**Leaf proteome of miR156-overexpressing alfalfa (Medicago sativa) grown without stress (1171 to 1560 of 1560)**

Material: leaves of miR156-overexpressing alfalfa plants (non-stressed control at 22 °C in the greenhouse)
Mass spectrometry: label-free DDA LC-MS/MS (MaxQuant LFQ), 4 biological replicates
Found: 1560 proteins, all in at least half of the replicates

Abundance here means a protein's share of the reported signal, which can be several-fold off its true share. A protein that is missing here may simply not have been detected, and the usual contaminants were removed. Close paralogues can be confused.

Rank	Gene	Protein	Share (ppm)	Detected in
1171	11411167	Import receptor subunit TOM40-like protein	34	4/4
1172	25485381	Plant basic secretory protein (BSP) family protein	34	3/4
1173	11414595	Calcium-dependent lipid-binding (CaLB domain) family protein	34	4/4
1174	11434475	L-galactono-1,4-lactone dehydrogenase	34	4/4
1175	MTR_4g098890	non-specific serine/threonine protein kinase	34	4/4
1176	11416333	Light-harvesting complex I chlorophyll A/B-binding protein	34	4/4
1177	11420656	N-acyl-aliphatic-L-amino acid amidohydrolase	33	4/4
1178	25488222	RNA helicase	33	4/4
1179	11421652	Starch synthase 2/amyloplastic protein	33	3/4
1180	11445289	Citrate synthase	33	4/4
1181	11433061	Heat shock 70 kDa protein	33	4/4
1182	11410942	non-specific serine/threonine protein kinase	33	3/4
1183	25485403	Glycosyltransferase	33	3/4
1184	25491447	DnaJ heat shock family protein	33	3/4
1185	MTR_5g081900	Signal peptidase complex subunit 2	33	4/4
1186	11444997	S-adenosylmethionine synthase	33	2/4
1187	11432783	C-terminal processing peptidase	33	4/4
1188	11415900	Peroxidase	33	2/4
1189	25485747	Uncharacterized protein	33	4/4
1190	11407818	Acyl-coenzyme A oxidase	33	2/4
1191	MTR_4g078200	Prohibitin	33	4/4
1192	11438158	Methylthioribose-1-phosphate isomerase	32	3/4
1193	11445706	Beta-glucosidase	32	4/4
1194	11425639	Importin subunit alpha	32	3/4
1195	11408152	CAAX prenyl protease	32	3/4
1196	MTR_4g132270	lactoylglutathione lyase	32	4/4
1197	11407606	Aspartic proteinase nepenthesin-like protein	32	4/4
1198	25484325	Poly(RC)-binding-like protein	31	4/4
1199	11441722	Cupin family protein	31	4/4
1200	11431881	Pyruvate kinase	31	4/4
1201	25484339	Signal recognition particle 9 kDa protein	31	3/4
1202	11407391	ABC transporter B family protein	31	3/4
1203	11445584	Diacylglycerol kinase	31	3/4
1204	MTR_7g085240	Ricin-type beta-trefoil lectin domain protein	30	3/4
1205	11419069	2-oxoadipate dioxygenase/decarboxylase	30	3/4
1206	11429935	alpha-D-xyloside xylohydrolase	30	3/4
1207	25496155	5-formyltetrahydrofolate cyclo-ligase	30	4/4
1208	11433214	Prostaglandin E synthase 2	30	3/4
1209	25492256	Photosystem I subunit O	30	4/4
1210	25492817	Centromere/microtubule-binding protein	30	4/4
1211	11441389	Putative Zinc finger, ZPR1-type	30	4/4
1212	MTR_8g006755	peptidylprolyl isomerase	30	2/4
1213	FAAH	Fatty acid amide hydrolase	30	4/4
1214	11444450	Splicing factor 3B subunit-like protein	30	2/4
1215	11422511	Dolichyl-diphosphooligosaccharide--protein glycosyltransferase subunit 1	29	4/4
1216	25497272	Sorbitol dehydrogenase-like protein	29	3/4
1217	11408278	Glutamate decarboxylase	29	3/4
1218	11422889	Acetate/butyrate-CoA ligase AAE7, peroxisomal protein	29	3/4
1219	11425222	Developmentally regulated GTP-binding protein	29	3/4
1220	25502785	Alpha-amylase	29	4/4
1221	11440704	Proteasome subunit alpha type	29	4/4
1222	11445727	Ferredoxin--nitrite reductase, chloroplastic	29	3/4
1223	25490120	Tocopherol cyclase	28	4/4
1224	11444505	DnaJ-class molecular chaperone	28	3/4
1225	11423961	peptidylprolyl isomerase	28	3/4
1226	25485431	Phosphatidylinositol-3,4,5-trisphosphate 3-phosphatase	28	4/4
1227	11430310	Histone H3	28	4/4
1228	25487269	ERBB-3 BINDING PROTEIN 1	28	3/4
1229	25502502	protein-serine/threonine phosphatase	28	3/4
1230	rps19	Small ribosomal subunit protein uS19c	28	4/4
1231	11441578	Putative cucumisin	27	4/4
1232	11442815	Calcium-dependent lipid-binding (CaLB domain) family protein	27	4/4
1233	25487134	Putative transferase	27	2/4
1234	11430218	glycerol kinase	27	3/4
1235	11438187	Chlororespiratory reduction protein	27	4/4
1236	11429655	NADPH--cytochrome P450 reductase	27	3/4
1237	11425676	Arabinose kinase-like protein	27	3/4
1238	11413934	RNA-binding (RRM/RBD/RNP motif) family protein	27	4/4
1239	11432294	Putative Serpin family protein	27	3/4
1240	MTR_8g064170	aldehyde dehydrogenase (NAD(+))	27	4/4
1241	25492357	Carboxypeptidase	27	3/4
1242	11424088	Serine/Threonine kinase family protein	26	3/4
1243	11418444	Outer envelope pore protein	26	4/4
1244	11424994	Methyltransferase PMT26-like protein, putative	26	4/4
1245	11424725	glycerol-1-phosphatase	26	2/4
1246	11409067	Phospholipase A1	26	4/4
1247	11442029	Putative spermatogenesis-associated protein	26	3/4
1248	11413408	Putative thioredoxin-like, peroxiredoxin-like FAM213/AAED1 protein	25	3/4
1249	25501784	Tic22 family protein	25	3/4
1250	11444979	Large ribosomal subunit protein uL18c	25	4/4
1251	11418009	Fasciclin domain protein	25	3/4
1252	11414041	Pyrroline-5-carboxylate reductase	25	3/4
1253	11429899	RNA helicase	25	3/4
1254	25500720	Putative Rhodanese-like domain-containing protein	25	4/4
1255	11440920	Aconitate hydratase	25	4/4
1256	11433036	COP9 signalosome complex subunit 5	25	4/4
1257	11432418	Phosphoglycerate mutase family protein	25	4/4
1258	11437256	Xyloglucan endotransglucosylase/hydrolase	25	4/4
1259	25491863	Calmodulin-binding protein, putative	25	4/4
1260	MTR_5g089300	Pre-mRNA branch site p14-like protein	25	3/4
1261	11419981	Dynamin 4C-like protein	24	2/4
1262	11439919	Actin-related protein ARP4	24	2/4
1263	SEO-F2	Putative thioredoxin-like, sieve element occlusion	24	4/4
1264	25479999	Embryo-specific protein	24	4/4
1265	MTR_4g088885	Vesicle-fusing ATPase	24	2/4
1266	11428803	Chaperone ClpB, putative	24	3/4
1267	11434749	RNA helicase	24	3/4
1268	11440983	phosphoribosylformylglycinamidine cyclo-ligase	24	3/4
1269	25482205	RNase L inhibitor ABC superfamily protein, putative	24	4/4
1270	11435528	Chromosome region maintenance protein 1/exportin	24	3/4
1271	MTR_8g064590	Nucleic acid-binding, OB-fold-like protein	24	4/4
1272	11437412	Neutral ceramidase	24	4/4
1273	11420685	Protein transport protein SEC23	24	3/4
1274	11426409	Lipoxygenase	23	2/4
1275	11439071	Short-chain dehydrogenase/reductase	23	4/4
1276	11427177	Cyclin delta-3, putative	23	3/4
1277	25500767	60S ribosomal protein L5-2	23	4/4
1278	11428397	High chlorophyll fluorescence phenotype 173 protein	23	4/4
1279	25499582	Plant/F4C21-7 protein, putative	23	4/4
1280	11405937	Lissencephaly type-1-like homology motif; CTLH, C-terminal to LisH motif; Nitrous oxide reductase, N-terminal; WD40-like; Quinonprotein alcohol dehydrogenase-like	23	2/4
1281	11446801	Splicing factor 3B subunit 2	23	3/4
1282	11445769	Isocitrate dehydrogenase [NADP]	22	2/4
1283	11438484	Translocon at the outer envelope membrane ofs protein	22	2/4
1284	MTR_2g067660	Succinate-semialdehyde dehydrogenase	22	3/4
1285	25492908	ADP/ATP translocase	22	4/4
1286	11443116	40S ribosomal protein S13	22	4/4
1287	25488131	isoleucine--tRNA ligase	22	3/4
1288	25497136	Cleavage and polyadenylation specificity factor 160 kDa subunit	22	2/4
1289	MTR_7g092810	TBCC domain-containing protein 1	21	4/4
1290	25501556	Pinoresinol-lariciresinol reductase-like protein	21	4/4
1291	VP1	H(+)-exporting diphosphatase	21	4/4
1292	25485394	Lipase	21	2/4
1293	11441860	Chromatin remodeling factor, putative	21	4/4
1294	25489583	Ribosomal protein L15	21	3/4
1295	25499122	Chalcone-flavanone isomerase family protein	21	3/4
1296	11407046	Thioredoxin reductase	21	4/4
1297	11416675	Calreticulin	21	3/4
1298	11427480	Mg-protoporphyrin IX chelatase	21	4/4
1299	25487511	MORN domain protein	21	3/4
1300	25493175	Monothiol glutaredoxin-S17 protein	21	3/4
1301	11435602	Acyl-coenzyme A oxidase	21	3/4
1302	11417396	Proteasome subunit beta	21	2/4
1303	11440569	V-type proton ATPase subunit a	21	4/4
1304	25484247	Dolichyl-diphosphooligosaccharide--protein glycosyltransferase subunit 2	20	3/4
1305	11421539	Mago nashi family, integral exon junction complex protein	20	3/4
1306	11407143	Anticodon-binding domain protein	20	3/4
1307	25488395	adenylate kinase	20	3/4
1308	11444334	60S ribosomal protein L27	20	3/4
1309	MTR_1829s0010	H(+)-transporting two-sector ATPase	20	4/4
1310	11416394	Protein disulfide-isomerase LQY1	20	4/4
1311	25500029	Glycosyltransferase	20	4/4
1312	11436777	NOP56-like pre RNA processing ribonucleoprotein	20	3/4
1313	MTR_5g057095	E1 ubiquitin-activating enzyme	20	3/4
1314	11433379	Divalent cation tolerance protein, CutA1 family protein	20	4/4
1315	11424950	Dynamin 1E-like protein	19	3/4
1316	11431965	RNA helicase	19	4/4
1317	11437347	Nascent proteinassociated complex alpha chain	19	2/4
1318	11431381	Glycosyltransferase	19	4/4
1319	11414626	Glutelin type-B-like protein	19	2/4
1320	11413936	RNA-binding (RRM/RBD/RNP motif) family protein	19	4/4
1321	25496189	Glycosyltransferase	19	3/4
1322	25495144	DNA-binding protein, putative	19	2/4
1323	25482361	ATP-dependent zinc metalloprotease FTSH protein	19	4/4
1324	25496020	Pyruvate kinase	19	2/4
1325	25482216	Acyl:CoA ligase	19	2/4
1326	11443938	Putative purine-rich element binding protein family	18	4/4
1327	MTR_4g061130	Mitogen-activated protein kinase	18	3/4
1328	11430732	Auxin transport protein BIG	18	3/4
1329	11443524	Acyl-peptide hydrolase-like protein	18	3/4
1330	25489942	ATP-dependent Clp protease ATP-binding subunit	18	2/4
1331	11444240	ABC transporter F family protein	18	3/4
1332	25489936	3-oxo-delta(4,5)-steroid 5-beta-reductase-like protein	18	2/4
1333	11438450	polyribonucleotide nucleotidyltransferase	18	4/4
1334	11439915	26S proteasome non-ATPase regulatory subunit 3	18	4/4
1335	11419985	Iron-sulfur cluster scaffold protein NFU4	18	4/4
1336	11415908	Putative proline--tRNA ligase	18	2/4
1337	11420052	Disease-resistance response protein	17	3/4
1338	11446268	Tplate-like protein	17	3/4
1339	25488779	PsaB RNA-binding protein	17	2/4
1340	11407456	Nucleolar protein 56	17	4/4
1341	11426591	Mitochondrial proton/calcium exchanger protein	17	4/4
1342	MTR_2g460740	Leucine aminopeptidase (Cytosol aminopeptidase), putative	17	3/4
1343	25484474	Pyruvate kinase	17	2/4
1344	25484786	DegP protease	17	2/4
1345	25493204	Transmembrane protein, putative	17	4/4
1346	25495074	Elongation factor Ts, mitochondrial	17	3/4
1347	11426593	Acetolactate synthase, small subunit	17	4/4
1348	11441647	Putative 50S ribosomal protein L30e	16	4/4
1349	MTR_4g086400	Alcohol dehydrogenase zinc-binding domain protein	16	2/4
1350	25492213	Putative NADH:ubiquinone reductase (Non-electrogenic)	16	3/4
1351	25500529	Rossmann-fold NAD(P)-binding domain protein	16	4/4
1352	25485511	Ubiquitin receptor RAD23	16	2/4
1353	11444170	Putative rubber elongation factor	16	2/4
1354	11431333	Peptidyl-prolyl cis-trans isomerase	16	4/4
1355	11434678	Non-specific lipid-transfer protein	16	4/4
1356	MTR_2g085045	Acytochrome-C oxidase/electron carrier protein	16	4/4
1357	MTR_2g105130	Calcium-binding EF-hand protein	16	2/4
1358	11438964	Archaeal/vacuolar-type H+-ATPase subunit E	16	4/4
1359	MTR_4g485640	UDP-glucosyltransferase 73B2	15	4/4
1360	MTR_8g032590	RNA recognition motif	15	3/4
1361	25500251	NAD(P)-binding rossmann-fold protein	15	2/4
1362	MTR_0275s0010	glucose-6-phosphate dehydrogenase (NADP(+))	15	3/4
1363	MTR_1g088480	UDP-glucuronate decarboxylase	15	3/4
1364	25487038	Glutathione S-transferase	15	4/4
1365	11433787	Transcription elongation factor spt6	15	2/4
1366	11437135	Chaperone DnaJ-domain protein	15	3/4
1367	11416966	Phenylcoumaran benzylic ether reductase-like protein Fi1	15	4/4
1368	25487247	Ubiquitin-conjugating enzyme	15	3/4
1369	MTR_3g084830	Phytoene dehydrogenase	15	3/4
1370	11429414	diaminopimelate decarboxylase	15	4/4
1371	11445217	phosphoglucomutase (alpha-D-glucose-1,6-bisphosphate-dependent)	15	3/4
1372	11410860	Pre-mRNA-splicing factor SF2-like protein	15	2/4
1373	MTR_3g106900	Clathrin assembly plant-like protein, putative	15	3/4
1374	25499598	Exocyst complex component	15	3/4
1375	11420887	proline--tRNA ligase	15	2/4
1376	25484261	60S ribosomal L21-like protein	14	4/4
1377	MTR_5g029640	RNA recognition motif	14	3/4
1378	11421562	Putative transcription factor Hap3/NF-YB family	14	3/4
1379	MTR_5g087870	Eukaryotic translation initiation factor 2c, putative	14	3/4
1380	11440696	ALG2-interacting protein X	14	3/4
1381	11434837	Ubiquitin thioesterase	14	2/4
1382	11414786	Histone-lysine N-methyltransferase	14	2/4
1383	MTR_2g102670	Drug resistance transporter-like ABC domain protein	14	3/4
1384	11416547	Thioredoxin-like protein HCF164, chloroplastic	14	3/4
1385	11421791	non-specific serine/threonine protein kinase	14	4/4
1386	11427061	Putative xanthoxin dehydrogenase	14	3/4
1387	11442362	Putative nitrite reductase [NAD(P)H] small subunit, NirD	14	3/4
1388	25498067	Iron-sulfur cluster biosynthesis family protein	14	2/4
1389	25482163	Gamma carbonic anhydrase-like protein	14	4/4
1390	25492254	3-cyanoalanine hydratase	14	2/4
1391	ALS1	Acetolactate synthase	14	2/4
1392	11439453	Pantothenate kinase 2	14	2/4
1393	25489530	31 kDa ribonucleoprotein	14	3/4
1394	11440476	Glutamyl-tRNA(Gln) amidotransferase subunit A, chloroplastic/mitochondrial	13	4/4
1395	11445694	Cytochrome b5-like heme/steroid-binding domain protein	13	2/4
1396	25492834	Delta(24)-sterol reductase	13	4/4
1397	25485324	Photosystem I reaction center subunit N	13	3/4
1398	11436684	Methyltransferase	13	4/4
1399	25483348	Eukaryotic translation initiation factor 3 subunit E	13	3/4
1400	25488836	ABC-type transport system protein	13	3/4
1401	25500060	Nuclear RNA-binding-like protein	13	2/4
1402	25491246	O-fucosyltransferase family protein	13	3/4
1403	11443863	Divinyl chlorophyllide a 8-vinyl-reductase, chloroplastic	13	2/4
1404	11425763	Outer membrane OMP85 family protein	13	4/4
1405	11407659	ABC-type xenobiotic transporter	12	2/4
1406	11438836	Importin-like protein	12	4/4
1407	11408264	Protein transporter Sec61 subunit alpha-like protein	12	2/4
1408	11418697	Putative transcription factor WD40-like family	12	2/4
1409	25483199	superoxide dismutase	12	4/4
1410	25501634	Alpha/beta fold hydrolase	12	2/4
1411	11437375	Phosphoglycerate mutase family protein	12	3/4
1412	25500099	Tryptophan--tRNA ligase, cytoplasmic	12	3/4
1413	11422349	Glutathione S-transferase	12	2/4
1414	PFP-ALPHA	Pyrophosphate--fructose 6-phosphate 1-phosphotransferase subunit alpha	12	4/4
1415	11428353	Translation initiation factor IF-2, chloroplastic	12	3/4
1416	25500193	Putative Zinc finger, U1-type, SF3A2 domain-containing protein	12	2/4
1417	MTR_3g011510	Putative transcription factor C2H2 family	11	4/4
1418	MTR_2g091205	Ketol-acid reductoisomerase, chloroplastic	11	4/4
1419	25486288	Haloacid dehalogenase-like hydrolase	11	2/4
1420	11428729	Peroxisomal biogenesis factor 11	11	2/4
1421	25487490	AP-2 complex subunit alpha	11	3/4
1422	11411763	Copper chaperone	11	4/4
1423	CYP72A68	Cytochrome P450 72A68	11	2/4
1424	11433265	Threonine dehydratase	10	3/4
1425	11440049	chalcone synthase	10	3/4
1426	MTR_7g084850	acetate--CoA ligase	10	3/4
1427	MTR_4g116770	Hexose transporter, putative	10	2/4
1428	MTR_4g104300	F-box/RNI/FBD-like domain protein	10	2/4
1429	25497236	ABC transporter family protein	10	2/4
1430	11429807	GDP-D-mannose-3,5-epimerase	10	3/4
1431	11410729	cysteine synthase	10	3/4
1432	11432900	non-specific serine/threonine protein kinase	10	2/4
1433	11429119	Cofactor assembly of complex protein C, putative	10	3/4
1434	11429557	inorganic diphosphatase	10	4/4
1435	11426262	mannitol dehydrogenase	9.9	4/4
1436	11429945	23 kDa subunit of oxygen evolving system of photosystem II	9.8	3/4
1437	11446921	Eukaryotic translation initiation factor 2c, putative	9.7	2/4
1438	25484646	PITH domain plant protein	9.7	3/4
1439	11442340	phosphopyruvate hydratase	9.7	2/4
1440	25486116	Glutaredoxin-dependent peroxiredoxin	9.7	2/4
1441	MTR_1g086230	non-specific serine/threonine protein kinase	9.6	4/4
1442	MTR_6g086115	Cell wall hydroxyproline-rich glycoprotein	9.5	2/4
1443	11429581	Protein transporter Sec23-like protein	9.4	2/4
1444	11425087	Heat shock 70 kDa protein	9.3	3/4
1445	11415367	MCT-like PUA RNA-binding-domain protein	9.3	2/4
1446	11429972	Lipocalin-like domain protein	9.3	2/4
1447	11421510	Phosphotransferase	9.2	4/4
1448	11423972	Acetyltransferase component of pyruvate dehydrogenase complex	9.1	4/4
1449	25487532	60S acidic ribosomal protein	9	4/4
1450	25482251	ENTH/VHS/GAT family protein	8.8	3/4
1451	11427173	1,4-alpha-glucan-branching enzyme 1, chloroplastic/amyloplastic	8.8	3/4
1452	MTR_4g095012	LRR receptor-like kinase	8.7	2/4
1453	MTR_1g115525	Splicing factor 3B subunit-like protein	8.6	2/4
1454	11441423	Uncharacterized protein	8.6	3/4
1455	25496516	Protein SGT1 homolog	8.5	4/4
1456	11442328	Putative Red chlorophyll catabolite reductase	8.5	3/4
1457	11405229	Malonyl CoA-acyl carrier transacylase	8.5	2/4
1458	25488497	Putative ankyrin repeat-containing domain-containing protein	8.3	2/4
1459	11407970	RNA-dependent RNA polymerase	8.2	3/4
1460	MTR_6g029530	Galactose-1-phosphate uridylyltransferase	8.2	3/4
1461	25483116	Pectate lyase	7.9	2/4
1462	25488661	Glycoside hydrolase family 79 amino-terminal domain protein	7.8	3/4
1463	25485524	Serine/threonine protein phosphatase 2A regulatory subunit A	7.8	4/4
1464	11444212	Putative Cell division control protein	7.8	2/4
1465	11446619	RNA recognition motif	7.8	4/4
1466	25491869	Autophagy 3 (APG3) protein	7.7	4/4
1467	25490560	Reticulon-like protein	7.6	3/4
1468	11421057	Emp24/gp25L/p24 family protein	7.5	4/4
1469	25500059	glycine--tRNA ligase	7.4	2/4
1470	25493748	Synaptobrevin-like protein	7.3	4/4
1471	11446204	Glutathione S-transferase-like protein	7.1	2/4
1472	25493328	60S ribosomal protein L3B	7.1	2/4
1473	25483152	Fe-S metabolism associated protein SufE	7	3/4
1474	11419925	ATP-dependent zinc metalloprotease FTSH-like protein	6.9	2/4
1475	11443166	Phosphoserine aminotransferase	6.9	4/4
1476	11440755	Plastid lipid-associated protein	6.7	4/4
1477	11412911	AAA-type ATPase family protein	6.7	2/4
1478	11425012	Non-specific lipid-transfer protein	6.5	3/4
1479	11429401	Serine hydroxymethyltransferase	6.3	2/4
1480	11419041	Importin beta-3, putative	6.3	2/4
1481	25480870	50S ribosomal protein L6	6.3	4/4
1482	11436326	NEDD8-activating enzyme E1 catalytic subunit	6.2	2/4
1483	25493075	Guanylate-binding family protein	6.1	2/4
1484	25485378	Uncharacterized protein	6.1	3/4
1485	11413539	2OG-Fe(II) oxygenase family oxidoreductase	6	3/4
1486	25491279	Calcium-transporting ATPase	6	4/4
1487	11421237	Putative chaperonin Cpn60/TCP-1 family, groEL-like apical domain, groEL-like equatorial	5.9	4/4
1488	11443517	Transcription factor	5.9	2/4
1489	11422879	Long-chain-fatty-acid--CoA ligase	5.9	2/4
1490	11421531	Adenine nucleotide alpha hydrolase superfamily protein	5.7	2/4
1491	11425201	Actin-97	5.7	2/4
1492	25490671	Serine/threonine-protein phosphatase 5	5.7	4/4
1493	11441561	Putative soyasaponin III rhamnosyltransferase	5.7	4/4
1494	25487504	Putative transcription factor C3H family	5.5	2/4
1495	11442516	Tubulin beta chain	5.4	2/4
1496	25492658	Tetrapyrrole-binding protein	5.4	2/4
1497	11427648	Calcium-dependent phosphotriesterase superfamily protein	5.3	3/4
1498	11412472	Putative ribosomal protein L22e	5.2	4/4
1499	11410286	Zinc finger CCCH domain protein	5	3/4
1500	11409629	GTP-binding elongation factor Tu family protein	4.9	4/4
1501	11428372	ADP-ribosylation factor-like protein A1D	4.8	2/4
1502	11434430	Glucose-1-phosphate adenylyltransferase family protein	4.8	4/4
1503	11427003	Putative nucleotide-binding alpha-beta plait domain-containing protein	4.7	2/4
1504	MTR_7g085630	Glutamate dehydrogenase	4.6	2/4
1505	25501145	Polyketide cyclase/dehydrase and lipid transporter	4.5	4/4
1506	11421955	Calmodulin-binding protein	4.3	2/4
1507	11444562	Heterogeneous nuclear ribonucleoprotein	4.3	3/4
1508	11412195	6-phosphogluconate dehydrogenase NAD-binding domain protein	4.3	3/4
1509	25493196	Epoxide hydrolase	4.1	4/4
1510	25491160	TPR domain protein	4.1	4/4
1511	11431211	60S ribosomal L14-like protein	3.4	2/4
1512	11409968	asparagine--tRNA ligase	3.3	3/4
1513	11436291	Calnexin homolog	3.2	2/4
1514	11436718	DUF2358 family protein	3.2	3/4
1515	25491374	Aspartate aminotransferase	3.2	2/4
1516	11413270	Eukaryotic translation initiation factor 5A	3.2	3/4
1517	11415137	Putative transcription factor WD40-like family	3.1	2/4
1518	11427981	Aldose 1-epimerase	3.1	2/4
1519	25493570	Poly(U)-specific endoribonuclease-B-like protein	3	2/4
1520	11406726	Sugar porter (SP) family MFS transporter	3	2/4
1521	11432736	Protein transport protein SEC23	3	2/4
1522	25493878	ATP-dependent chaperone ClpB	2.9	3/4
1523	25491103	RNA helicase	2.9	2/4
1524	25489712	UTP-monosaccharide-1-phosphate uridylyltransferase	2.7	2/4
1525	11417879	Vacuolar protein sorting-associated protein 11 homolog	2.5	2/4
1526	25482115	Outer envelope pore protein 24	2.4	2/4
1527	25484908	Peptidyl-prolyl cis-trans isomerase	2.4	2/4
1528	25494196	DIL domain myosin family protein	2.4	3/4
1529	11413313	P-loop nucleoside triphosphate hydrolase superfamily protein, putative	2.3	2/4
1530	MTR_2g010540	Putative S-adenosyl-L-methionine-dependent methyltransferase	2.2	2/4
1531	11407016	Putative transcription factor MYB family	2.1	2/4
1532	25490205	ornithine carbamoyltransferase	2	2/4
1533	25483885	Fructose-bisphosphate aldolase	2	3/4
1534	25485366	Putative thioredoxin-like protein	2	3/4
1535	11435218	RuvB-like helicase	2	2/4
1536	25489734	ENTH/VHS/GAT family protein	1.9	3/4
1537	11443106	Zn-dependent alcohol dehydrogenase family protein	1.9	2/4
1538	11445801	2-isopropylmalate synthase	1.9	3/4
1539	11418085	Mitochondrial import inner membrane translocase subunit	1.9	4/4
1540	25484736	Cytochrome P450 family 709 protein	1.5	2/4
1541	25494363	2-C-methyl-D-erythritol 4-phosphate cytidylyltransferase, chloroplastic	1.5	4/4
1542	MTR_7g100110	P-type Ca(2+) transporter	1.4	3/4
1543	11408752	ABC transporter B family protein	1.4	4/4
1544	11427277	Brefeldin A-inhibited guanine nucleotide-exchange protein	1.3	2/4
1545	11443374	Plastocyanin-like domain protein	1.2	3/4
1546	11416007	Putative small GTPase superfamily, P-loop containing nucleoside triphosphate hydrolase	1.2	2/4
1547	25490151	ATP-dependent 6-phosphofructokinase	1.1	2/4
1548	11436720	Peptide chain release factor 2	1.1	3/4
1549	11418752	PPPDE thiol peptidase family protein, putative	1.1	2/4
1550	25491385	Coatomer subunit beta'	1	2/4
1551	11415328	Putative major facilitator, sugar transporter, major facilitator superfamily	0.8	2/4
1552	11442908	Aldo/keto reductase	0.55	2/4
1553	11440331	26S proteasome non-ATPase regulatory subunit-like protein	0.55	2/4
1554	25487039	Glutathione S-transferase	0.53	3/4
1555	MTR_8g091910	60S ribosomal L6-like protein	0.51	3/4
1556	25486173	Lactoylglutathione lyase	0.49	2/4
1557	11446423	Heat shock protein 70 (HSP70)-interacting protein, putative	0.42	2/4
1558	11432729	Aldo/keto reductase family oxidoreductase	0.39	2/4
1559	11442519	protein-disulfide reductase	0.24	2/4
1560	11436744	Putative tripeptidyl-peptidase II	0.18	2/4